FRMPD3, FERM and PDZ domain-containing protein 3, Homo sapiens

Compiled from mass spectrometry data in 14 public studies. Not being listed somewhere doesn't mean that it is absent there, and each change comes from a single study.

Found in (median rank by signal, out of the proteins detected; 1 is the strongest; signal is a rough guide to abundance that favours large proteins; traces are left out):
- BeWo b30 cells  #1500 of 3400 (1 study)
- HCT116 cells  #3500 of 6000 (3 studies, 2000 to 4400)
- HaCaT cells (Homo sapiens with Human alphaherpesvirus 1)  #3700 of 6600 (1 study)
- HaCaT cells  #3900 of 6600 (1 study)
- colon goblet cells  #4000 of 6800 (1 study)
- Mast97 cells  #4600 of 8700 (1 study)
- MAST109 cells  #4600 of 8700 (1 study)
- SH-SY5Y cells  #5300 of 8700 (1 study)
- colon organoids  #4900 of 7500 (1 study)
- KCNR cells  #5800 of 8700 (1 study)

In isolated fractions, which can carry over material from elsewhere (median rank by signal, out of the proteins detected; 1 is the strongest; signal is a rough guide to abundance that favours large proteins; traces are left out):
- Jurkat cells, extracellular vesicles  #450 of 4600 (1 study)

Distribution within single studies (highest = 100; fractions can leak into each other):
- upper aerodigestive tract cancer cell lines 100, large intestine cancer cell lines 74, pancreas cancer cell lines 72, prostate cancer cell lines 71, down to thyroid cancer cells 22

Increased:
- doxycycline-induced EWSR1-FLI1 knockdown vs untreated, in human EW-7 Ewing sarcoma cells with doxycycline-inducible EWSR1-FLI1 shRNA: 2.1x (n=3)
- day 7 of neuronal induction vs undifferentiated iPSCs, in human iPSC-derived cells carrying doxycycline-inducible NGN2, cultured feeder-free: quantified only in Day 7 neurons (n=3)

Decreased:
- 12 h after enzymatic dissociation vs undissociated monolayer, in human induced pluripotent stem cell-derived retinal pigment epithelium monolayers: 9.6x (n=3)
- 48 h after enzymatic dissociation vs undissociated monolayer, in human induced pluripotent stem cell-derived retinal pigment epithelium monolayers: 6.6x (n=3)

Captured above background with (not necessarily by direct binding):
- EZH2 pull-down vs IgG control, in anti-EZH2 pull-downs from human DIPG007 diffuse midline glioma cells vs anti-IgG control pull-downs from human DIPG007 diffuse midline glioma cells: quantified only in EZH2 IP (n=3)

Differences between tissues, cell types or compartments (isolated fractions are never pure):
- 100,000 g pellet vs 10,000 g pellet, in extracellular vesicles from conditioned medium of human Jurkat cells: 2.2x lower (n=3)
- whole adipose tissue vs stromal vascular fraction, in Homo sapiens: quantified only in Stromal vascular fraction (n=7)